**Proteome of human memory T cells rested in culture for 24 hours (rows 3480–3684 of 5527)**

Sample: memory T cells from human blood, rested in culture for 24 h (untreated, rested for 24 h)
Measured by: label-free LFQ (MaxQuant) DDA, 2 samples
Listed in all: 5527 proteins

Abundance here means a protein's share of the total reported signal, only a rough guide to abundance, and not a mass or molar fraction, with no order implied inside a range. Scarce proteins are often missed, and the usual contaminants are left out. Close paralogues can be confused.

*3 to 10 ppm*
{"symbol": "ABHD11", "accession": "Q8NFV4", "protein_name": "sn-1-specific diacylglycerol lipase ABHD11"}
{"symbol": "ACAD10", "accession": "Q6JQN1", "protein_name": "Acyl-CoA dehydrogenase family member 10"}
{"symbol": "ACOX3", "accession": "O15254", "protein_name": "Peroxisomal acyl-coenzyme A oxidase 3"}
{"symbol": "ACSF2", "accession": "Q96CM8", "protein_name": "Medium-chain acyl-CoA ligase ACSF2, mitochondrial"}
{"symbol": "ADARB1", "accession": "P78563", "protein_name": "Double-stranded RNA-specific editase 1"}
{"symbol": "AKAP17A", "accession": "Q02040", "protein_name": "A-kinase anchor protein 17A"}
{"symbol": "AKNA", "accession": "Q7Z591", "protein_name": "Microtubule organization protein AKNA"}
{"symbol": "ANAPC1", "accession": "Q9H1A4", "protein_name": "Anaphase-promoting complex subunit 1"}
{"symbol": "ANAPC5", "accession": "Q9UJX4", "protein_name": "Anaphase-promoting complex subunit 5"}
{"symbol": "ARMC10", "accession": "Q8N2F6", "protein_name": "Armadillo repeat-containing protein 10"}
{"symbol": "ATG7", "accession": "O95352", "protein_name": "Ubiquitin-like modifier-activating enzyme ATG7"}
{"symbol": "BLOC1S5", "accession": "Q8TDH9", "protein_name": "Biogenesis of lysosome-related organelles complex 1 subunit 5"}
{"symbol": "BORCS5", "accession": "Q969J3", "protein_name": "BLOC-1-related complex subunit 5"}
{"symbol": "BRMS1", "accession": "Q9HCU9", "protein_name": "Breast cancer metastasis-suppressor 1"}
{"symbol": "CALCOCO2", "accession": "Q13137", "protein_name": "Calcium-binding and coiled-coil domain-containing protein 2"}
{"symbol": "CCDC86", "accession": "Q9H6F5", "protein_name": "Coiled-coil domain-containing protein 86"}
{"symbol": "CD226", "accession": "Q15762", "protein_name": "CD226 antigen"}
{"symbol": "CD2BP2", "accession": "O95400", "protein_name": "CD2 antigen cytoplasmic tail-binding protein 2"}
{"symbol": "CD37", "accession": "P11049", "protein_name": "Leukocyte antigen CD37"}
{"symbol": "CDK9", "accession": "P50750", "protein_name": "Cyclin-dependent kinase 9"}
{"symbol": "CEP120", "accession": "Q8N960", "protein_name": "Centrosomal protein of 120 kDa"}
{"symbol": "CHRAC1", "accession": "Q9NRG0", "protein_name": "Chromatin accessibility complex protein 1"}
{"symbol": "CHUK", "accession": "O15111", "protein_name": "Inhibitor of nuclear factor kappa-B kinase subunit alpha"}
{"symbol": "CISD3", "accession": "P0C7P0", "protein_name": "CDGSH iron-sulfur domain-containing protein 3, mitochondrial"}
{"symbol": "CLASP1", "accession": "Q7Z460", "protein_name": "CLIP-associating protein 1"}
{"symbol": "CLP1", "accession": "Q92989", "protein_name": "Polyribonucleotide 5'-hydroxyl-kinase Clp1"}
{"symbol": "CLPTM1L", "accession": "Q96KA5", "protein_name": "Lipid scramblase CLPTM1L"}
{"symbol": "CNOT10", "accession": "Q9H9A5", "protein_name": "CCR4-NOT transcription complex subunit 10"}
{"symbol": "COG7", "accession": "P83436", "protein_name": "Conserved oligomeric Golgi complex subunit 7"}
{"symbol": "COL6A1", "accession": "P12109", "protein_name": "Collagen alpha-1(VI) chain"}
{"symbol": "CRTC2", "accession": "Q53ET0", "protein_name": "CREB-regulated transcription coactivator 2"}
{"symbol": "CWC27", "accession": "Q6UX04", "protein_name": "Spliceosome-associated protein CWC27 homolog"}
{"symbol": "DAD1", "accession": "P61803", "protein_name": "Dolichyl-diphosphooligosaccharide--protein glycosyltransferase subunit DAD1"}
{"symbol": "DHRS1", "accession": "Q96LJ7", "protein_name": "Dehydrogenase/reductase SDR family member 1"}
{"symbol": "DSN1", "accession": "Q9H410", "protein_name": "Kinetochore-associated protein DSN1 homolog"}
{"symbol": "DSP", "accession": "P15924", "protein_name": "Desmoplakin"}
{"symbol": "ELP4", "accession": "Q96EB1", "protein_name": "Elongator complex protein 4"}
{"symbol": "EPN1", "accession": "Q9Y6I3", "protein_name": "Epsin-1"}
{"symbol": "ESF1", "accession": "Q9H501", "protein_name": "ESF1 homolog"}
{"symbol": "EXOC5", "accession": "O00471", "protein_name": "Exocyst complex component 5"}
{"symbol": "EXOC6B", "accession": "Q9Y2D4", "protein_name": "Exocyst complex component 6B"}
{"symbol": "FAS", "accession": "P25445", "protein_name": "Tumor necrosis factor receptor superfamily member 6"}
{"symbol": "FBXO7", "accession": "Q9Y3I1", "protein_name": "F-box only protein 7"}
{"symbol": "FCF1", "accession": "Q9Y324", "protein_name": "rRNA-processing protein FCF1 homolog"}
{"symbol": "FCHO1", "accession": "O14526", "protein_name": "F-BAR domain only protein 1"}
{"symbol": "FCSK", "accession": "Q8N0W3", "protein_name": "L-fucose kinase"}
{"symbol": "GGA1", "accession": "Q9UJY5", "protein_name": "ADP-ribosylation factor-binding protein GGA1"}
{"symbol": "GHDC", "accession": "Q8N2G8", "protein_name": "GH3 domain-containing protein"}
{"symbol": "GNG10", "accession": "P50151", "protein_name": "Guanine nucleotide-binding protein G(I)/G(S)/G(O) subunit gamma-10"}
{"symbol": "GPX7", "accession": "Q96SL4", "protein_name": "Glutathione peroxidase 7"}
{"symbol": "GRSF1", "accession": "Q12849", "protein_name": "G-rich sequence factor 1"}
{"symbol": "GTF2A1", "accession": "P52655", "protein_name": "Transcription initiation factor IIA subunit 1"}
{"symbol": "GTF3C5", "accession": "Q9Y5Q8", "protein_name": "General transcription factor 3C polypeptide 5"}
{"symbol": "H1-1", "accession": "Q02539", "protein_name": "Histone H1.1"}
{"symbol": "H2BC26", "accession": "Q8N257", "protein_name": "Histone H2B type 3-B"}
{"symbol": "HDAC7", "accession": "Q8WUI4", "protein_name": "Histone deacetylase 7"}
{"symbol": "HGH1", "accession": "Q9BTY7", "protein_name": "Protein HGH1 homolog"}
{"symbol": "HIVEP2", "accession": "P31629", "protein_name": "Transcription factor HIVEP2"}
{"symbol": "HLA-F", "accession": "P30511", "protein_name": "HLA class I histocompatibility antigen, alpha chain F"}
{"symbol": "HPR", "accession": "P00739", "protein_name": "Haptoglobin-related protein"}
{"symbol": "HSF1", "accession": "Q00613", "protein_name": "Heat shock factor protein 1"}
{"symbol": "HTRA2", "accession": "O43464", "protein_name": "Serine protease HTRA2, mitochondrial"}
{"symbol": "IFIT3", "accession": "O14879", "protein_name": "Interferon-induced protein with tetratricopeptide repeats 3"}
{"symbol": "IFITM2", "accession": "Q01629", "protein_name": "Interferon-induced transmembrane protein 2"}
{"symbol": "IGHV3OR16-9", "accession": "A0A0B4J2B5", "protein_name": "Immunoglobulin heavy variable 3/OR16-9 (non-functional)"}
{"symbol": "INIP", "accession": "Q9NRY2", "protein_name": "SOSS complex subunit C"}
{"symbol": "INPP5K", "accession": "Q9BT40", "protein_name": "Inositol polyphosphate 5-phosphatase K"}
{"symbol": "INTS14", "accession": "Q96SY0", "protein_name": "Integrator complex subunit 14"}
{"symbol": "INTS2", "accession": "Q9H0H0", "protein_name": "Integrator complex subunit 2"}
{"symbol": "INTS8", "accession": "Q75QN2", "protein_name": "Integrator complex subunit 8"}
{"symbol": "IRF2", "accession": "P14316", "protein_name": "Interferon regulatory factor 2"}
{"symbol": "IVNS1ABP", "accession": "Q9Y6Y0", "protein_name": "Influenza virus NS1A-binding protein"}
{"symbol": "KCNAB2", "accession": "Q5TG80", "protein_name": ""}
{"symbol": "KLF13", "accession": "Q9Y2Y9", "protein_name": "Krueppel-like factor 13"}
{"symbol": "LCLAT1", "accession": "Q6UWP7", "protein_name": "Lysocardiolipin acyltransferase 1"}
{"symbol": "LGALS8", "accession": "O00214", "protein_name": "Galectin-8"}
{"symbol": "LMF2", "accession": "Q9BU23", "protein_name": "Lipase maturation factor 2"}
{"symbol": "LRCH1", "accession": "Q9Y2L9", "protein_name": "Leucine-rich repeat and calponin homology domain-containing protein 1"}
{"symbol": "MACROD1", "accession": "Q9BQ69", "protein_name": "ADP-ribose glycohydrolase MACROD1"}
{"symbol": "MAD2L1", "accession": "Q13257", "protein_name": "Mitotic spindle assembly checkpoint protein MAD2A"}
{"symbol": "MAP3K5", "accession": "Q99683", "protein_name": "Mitogen-activated protein kinase kinase kinase 5"}
{"symbol": "MCFD2", "accession": "Q8NI22", "protein_name": "Multiple coagulation factor deficiency protein 2"}
{"symbol": "MCM7", "accession": "P33993", "protein_name": "DNA replication licensing factor MCM7"}
{"symbol": "MCRIP1", "accession": "C9JLW8", "protein_name": "Mapk-regulated corepressor-interacting protein 1"}
{"symbol": "MDN1", "accession": "Q9NU22", "protein_name": "Midasin"}
{"symbol": "MED1", "accession": "Q15648", "protein_name": "Mediator of RNA polymerase II transcription subunit 1"}
{"symbol": "MED15", "accession": "Q96RN5", "protein_name": "Mediator of RNA polymerase II transcription subunit 15"}
{"symbol": "MIA2", "accession": "Q96PC5", "protein_name": "Melanoma inhibitory activity protein 2"}
{"symbol": "MKRN2", "accession": "Q9H000", "protein_name": "E3 ubiquitin-protein ligase makorin-2"}
{"symbol": "MLST8", "accession": "Q9BVC4", "protein_name": "Target of rapamycin complex subunit LST8"}
{"symbol": "MPG", "accession": "P29372", "protein_name": "DNA-3-methyladenine glycosylase"}
{"symbol": "MROH1", "accession": "Q8NDA8", "protein_name": "Maestro heat-like repeat-containing protein family member 1"}
{"symbol": "MRPL2", "accession": "Q5T653", "protein_name": "Large ribosomal subunit protein uL2m"}
{"symbol": "MRPL23", "accession": "Q16540", "protein_name": "Large ribosomal subunit protein uL23m"}
{"symbol": "MRPL27", "accession": "Q9P0M9", "protein_name": "Large ribosomal subunit protein bL27m"}
{"symbol": "MRPL28", "accession": "Q13084", "protein_name": "Large ribosomal subunit protein bL28m"}
{"symbol": "MRPS35", "accession": "P82673", "protein_name": "Small ribosomal subunit protein mS35"}
{"symbol": "MRPS5", "accession": "P82675", "protein_name": "Small ribosomal subunit protein uS5m"}
{"symbol": "MRPS7", "accession": "Q9Y2R9", "protein_name": "Small ribosomal subunit protein uS7m"}
{"symbol": "MRPS9", "accession": "P82933", "protein_name": "Small ribosomal subunit protein uS9m"}
{"symbol": "MT-CO3", "accession": "P00414", "protein_name": "Cytochrome c oxidase subunit 3"}
{"symbol": "MT-ND4", "accession": "P03905", "protein_name": "NADH-ubiquinone oxidoreductase chain 4"}
{"symbol": "MTIF2", "accession": "P46199", "protein_name": "Translation initiation factor IF-2, mitochondrial"}
{"symbol": "MTMR12", "accession": "Q9C0I1", "protein_name": "Myotubularin-related protein 12"}
{"symbol": "MXRA7", "accession": "P84157", "protein_name": "Matrix-remodeling-associated protein 7"}
{"symbol": "NEDD1", "accession": "Q8NHV4", "protein_name": "Protein NEDD1"}
{"symbol": "NEMF", "accession": "O60524", "protein_name": "Ribosome quality control complex subunit NEMF"}
{"symbol": "NFIC", "accession": "P08651", "protein_name": "Nuclear factor 1 C-type"}
{"symbol": "NFKBIB", "accession": "Q15653", "protein_name": "NF-kappa-B inhibitor beta"}
{"symbol": "NMD3", "accession": "Q96D46", "protein_name": "60S ribosomal export protein NMD3"}
{"symbol": "NMRAL1", "accession": "Q9HBL8", "protein_name": "NmrA-like family domain-containing protein 1"}
{"symbol": "NSD3", "accession": "Q9BZ95", "protein_name": "Histone-lysine N-methyltransferase NSD3"}
{"symbol": "NUDT2", "accession": "P50583", "protein_name": "Bis(5'-nucleosyl)-tetraphosphatase [asymmetrical]"}
{"symbol": "NYNRIN", "accession": "Q9P2P1", "protein_name": "Protein NYNRIN"}
{"symbol": "P2RY8", "accession": "Q86VZ1", "protein_name": "S-geranylgeranyl-glutathione receptor P2RY8"}
{"symbol": "PARP12", "accession": "Q9H0J9", "protein_name": "Protein mono-ADP-ribosyltransferase PARP12"}
{"symbol": "PDK1", "accession": "Q15118", "protein_name": "[Pyruvate dehydrogenase (acetyl-transferring)] kinase isozyme 1, mitochondrial"}
{"symbol": "PELO", "accession": "Q9BRX2", "protein_name": "Protein pelota homolog"}
{"symbol": "PEX6", "accession": "Q13608", "protein_name": "Peroxisomal ATPase PEX6"}
{"symbol": "PFDN4", "accession": "Q9NQP4", "protein_name": "Prefoldin subunit 4"}
{"symbol": "PFKFB3", "accession": "Q16875", "protein_name": "6-phosphofructo-2-kinase/fructose-2,6-bisphosphatase 3"}
{"symbol": "PGRMC1", "accession": "O00264", "protein_name": "Membrane-associated progesterone receptor component 1"}
{"symbol": "PHF10", "accession": "Q8WUB8", "protein_name": "PHD finger protein 10"}
{"symbol": "PHF2", "accession": "O75151", "protein_name": "Lysine-specific demethylase PHF2"}
{"symbol": "PITPNC1", "accession": "Q9UKF7", "protein_name": "Cytoplasmic phosphatidylinositol transfer protein 1"}
{"symbol": "PNISR", "accession": "Q8TF01", "protein_name": "Arginine/serine-rich protein PNISR"}
{"symbol": "POLR2D", "accession": "O15514", "protein_name": "DNA-directed RNA polymerase II subunit RPB4"}
{"symbol": "PPP2R5E", "accession": "Q16537", "protein_name": "Serine/threonine-protein phosphatase 2A 56 kDa regulatory subunit epsilon isoform"}
{"symbol": "PRXL2B", "accession": "Q8TBF2", "protein_name": "Prostamide/prostaglandin F synthase"}
{"symbol": "PSMB7", "accession": "Q99436", "protein_name": "Proteasome subunit beta type-7"}
{"symbol": "PSMG2", "accession": "Q969U7", "protein_name": "Proteasome assembly chaperone 2"}
{"symbol": "PSMG3", "accession": "Q9BT73", "protein_name": "Proteasome assembly chaperone 3"}
{"symbol": "PTMS", "accession": "P20962", "protein_name": "Parathymosin"}
{"symbol": "PTPN18", "accession": "Q99952", "protein_name": "Tyrosine-protein phosphatase non-receptor type 18"}
{"symbol": "PTPRA", "accession": "P18433", "protein_name": "Receptor-type tyrosine-protein phosphatase alpha"}
{"symbol": "PTRHD1", "accession": "Q6GMV3", "protein_name": "Putative peptidyl-tRNA hydrolase PTRHD1"}
{"symbol": "PYCR2", "accession": "Q96C36", "protein_name": "Pyrroline-5-carboxylate reductase 2"}
{"symbol": "RAB43", "accession": "Q86YS6", "protein_name": "Ras-related protein Rab-43"}
{"symbol": "RABEP2", "accession": "Q9H5N1", "protein_name": "Rab GTPase-binding effector protein 2"}
{"symbol": "RABL3", "accession": "Q5HYI8", "protein_name": "Rab-like protein 3"}
{"symbol": "RAPGEF1", "accession": "Q13905", "protein_name": "Rap guanine nucleotide exchange factor 1"}
{"symbol": "RASGRF2", "accession": "O14827", "protein_name": "Ras-specific guanine nucleotide-releasing factor 2"}
{"symbol": "RBM45", "accession": "Q8IUH3", "protein_name": "RNA-binding protein 45"}
{"symbol": "RCC1L", "accession": "Q96I51", "protein_name": "RCC1-like G exchanging factor-like protein"}
{"symbol": "RCN1", "accession": "Q15293", "protein_name": "Reticulocalbin-1"}
{"symbol": "RIPK3", "accession": "Q9Y572", "protein_name": "Receptor-interacting serine/threonine-protein kinase 3"}
{"symbol": "RNF214", "accession": "Q8ND24", "protein_name": "RING finger protein 214"}
{"symbol": "RPAIN", "accession": "Q86UA6", "protein_name": "RPA-interacting protein"}
{"symbol": "RPP40", "accession": "O75818", "protein_name": "Ribonuclease P protein subunit p40"}
{"symbol": "RPUSD2", "accession": "Q8IZ73", "protein_name": "Pseudouridylate synthase RPUSD2"}
{"symbol": "SEC61B", "accession": "P60468", "protein_name": "Protein transport protein Sec61 subunit beta"}
{"symbol": "SENP1", "accession": "Q9P0U3", "protein_name": "Sentrin-specific protease 1"}
{"symbol": "SERPINA10", "accession": "Q9UK55", "protein_name": "Protein Z-dependent protease inhibitor"}
{"symbol": "SERPIND1", "accession": "P05546", "protein_name": "Heparin cofactor 2"}
{"symbol": "SERPINH1", "accession": "P50454", "protein_name": "Serpin H1"}
{"symbol": "SFSWAP", "accession": "Q12872", "protein_name": "Splicing factor, suppressor of white-apricot homolog"}
{"symbol": "SKAP2", "accession": "O75563", "protein_name": "Src kinase-associated phosphoprotein 2"}
{"symbol": "SLAMF6", "accession": "Q96DU3", "protein_name": "SLAM family member 6"}
{"symbol": "SLC25A40", "accession": "Q8TBP6", "protein_name": "Mitochondrial glutathione transporter SLC25A40"}
{"symbol": "SMARCAL1", "accession": "Q9NZC9", "protein_name": "SWI/SNF-related matrix-associated actin-dependent regulator of chromatin subfamily A-like protein 1"}
{"symbol": "SMG8", "accession": "Q8ND04", "protein_name": "Nonsense-mediated mRNA decay factor SMG8"}
{"symbol": "SNRNP27", "accession": "Q8WVK2", "protein_name": "U4/U6.U5 small nuclear ribonucleoprotein 27 kDa protein"}
{"symbol": "SORBS3", "accession": "O60504", "protein_name": "Vinexin"}
{"symbol": "SOS1", "accession": "Q07889", "protein_name": "Son of sevenless homolog 1"}
{"symbol": "SP2", "accession": "Q02086", "protein_name": "Transcription factor Sp2"}
{"symbol": "SPAST", "accession": "Q9UBP0", "protein_name": "Spastin"}
{"symbol": "SPEN", "accession": "Q96T58", "protein_name": "Msx2-interacting protein"}
{"symbol": "SPOUT1", "accession": "Q5T280", "protein_name": "28S rRNA (uridine-N(3))-methyltransferase"}
{"symbol": "SPRYD4", "accession": "Q8WW59", "protein_name": "SPRY domain-containing protein 4"}
{"symbol": "STAU1", "accession": "O95793", "protein_name": "Double-stranded RNA-binding protein Staufen homolog 1"}
{"symbol": "STUB1", "accession": "Q9UNE7", "protein_name": "E3 ubiquitin-protein ligase CHIP"}
{"symbol": "SYAP1", "accession": "Q96A49", "protein_name": "Synapse-associated protein 1"}
{"symbol": "SYPL1", "accession": "C9JYN0", "protein_name": "Synaptophysin like 1"}
{"symbol": "TBC1D10B", "accession": "Q4KMP7", "protein_name": "TBC1 domain family member 10B"}
{"symbol": "TBCD", "accession": "Q9BTW9", "protein_name": "Tubulin-specific chaperone D"}
{"symbol": "TBL1X", "accession": "O60907", "protein_name": "F-box-like/WD repeat-containing protein TBL1X"}
{"symbol": "TGFBRAP1", "accession": "Q8WUH2", "protein_name": "Transforming growth factor-beta receptor-associated protein 1"}
{"symbol": "TMBIM6", "accession": "P55061", "protein_name": "Bax inhibitor 1"}
{"symbol": "TMEM214", "accession": "Q6NUQ4", "protein_name": "Transmembrane protein 214"}
{"symbol": "TMEM63A", "accession": "O94886", "protein_name": "Mechanosensitive cation channel TMEM63A"}
{"symbol": "TPD52", "accession": "P55327", "protein_name": "Tumor protein D52"}
{"symbol": "TRAFD1", "accession": "O14545", "protein_name": "TRAF-type zinc finger domain-containing protein 1"}
{"symbol": "TRAPPC11", "accession": "Q7Z392", "protein_name": "Trafficking protein particle complex subunit 11"}
{"symbol": "TRIP4", "accession": "Q15650", "protein_name": "Activating signal cointegrator 1"}
{"symbol": "TRUB1", "accession": "Q8WWH5", "protein_name": "Pseudouridylate synthase TRUB1"}
{"symbol": "TSC2", "accession": "P49815", "protein_name": "Tuberin"}
{"symbol": "TSSC4", "accession": "Q9Y5U2", "protein_name": "U5 small nuclear ribonucleoprotein TSSC4"}
{"symbol": "TTC3", "accession": "P53804", "protein_name": "E3 ubiquitin-protein ligase TTC3"}
{"symbol": "UBL4A", "accession": "P11441", "protein_name": "Ubiquitin-like protein 4A"}
{"symbol": "UHRF2", "accession": "Q96PU4", "protein_name": "E3 ubiquitin-protein ligase UHRF2"}
{"symbol": "UTP25", "accession": "Q68CQ4", "protein_name": "U3 small nucleolar RNA-associated protein 25 homolog"}
{"symbol": "UTP3", "accession": "Q9NQZ2", "protein_name": "Something about silencing protein 10"}
{"symbol": "VPS37A", "accession": "Q8NEZ2", "protein_name": "Vacuolar protein sorting-associated protein 37A"}
{"symbol": "VPS45", "accession": "Q9NRW7", "protein_name": "Vacuolar protein sorting-associated protein 45"}
{"symbol": "VRK3", "accession": "Q8IV63", "protein_name": "Serine/threonine-protein kinase VRK3"}
{"symbol": "VWA5A", "accession": "O00534", "protein_name": "von Willebrand factor A domain-containing protein 5A"}
{"symbol": "WDR13", "accession": "Q9H1Z4", "protein_name": "WD repeat-containing protein 13"}
{"symbol": "WDR55", "accession": "Q9H6Y2", "protein_name": "WD repeat-containing protein 55"}
{"symbol": "ZFAND1", "accession": "Q8TCF1", "protein_name": "AN1-type zinc finger protein 1"}
{"symbol": "ZFP91", "accession": "Q96JP5", "protein_name": "E3 ubiquitin-protein ligase ZFP91"}
{"symbol": "ZNF276", "accession": "Q8N554", "protein_name": "Zinc finger protein 276"}
{"symbol": "ZNF512B", "accession": "Q96KM6", "protein_name": "Zinc finger protein 512B"}
{"symbol": "ZNF706", "accession": "Q9Y5V0", "protein_name": "Zinc finger protein 706"}
{"symbol": "ZNF800", "accession": "Q2TB10", "protein_name": "Zinc finger protein 800"}
{"symbol": "ZW10", "accession": "O43264", "protein_name": "Centromere/kinetochore protein zw10 homolog"}